Title: SERPINA7 Thyroxine-binding globulin, Sus scrofa

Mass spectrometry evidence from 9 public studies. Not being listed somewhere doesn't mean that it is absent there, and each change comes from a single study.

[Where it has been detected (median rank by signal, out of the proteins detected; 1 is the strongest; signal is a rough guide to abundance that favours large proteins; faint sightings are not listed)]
blood plasma: no. 100 of 1000 (1 study)
blood serum: no. 140 of 320 (1 study)
cerebrospinal fluid: no. 260 of 740 (1 study)
longissimus dorsi muscle: no. 2300 of 5100 (1 study)
lung: no. 2800 of 6100 (1 study)
right atrium: no. 3000 of 5200 (1 study)
lung: no. 3100 of 4600 (1 study)
pituitary gland: no. 3700 of 6400 (1 study)
right ventricle: no. 3500 of 5000 (1 study)
left atrium: no. 3600 of 5200 (1 study)

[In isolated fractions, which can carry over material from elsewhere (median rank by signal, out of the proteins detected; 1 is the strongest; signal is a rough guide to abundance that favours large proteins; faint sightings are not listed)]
blood plasma, depleted of abundant proteins: no. 120 of 1100 (1 study)

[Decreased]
abdominal sepsis with early APRV vs sham laparotomy — blood plasma of female Yorkshire pigs depleted of abundant proteins, 36 h into the experiment — 1.6-fold (n=4)
6 months vs 0 months old, large-body Lijiang pigs — longissimus dorsi muscle of large-body Lijiang pigs — 2.2-fold (n=3)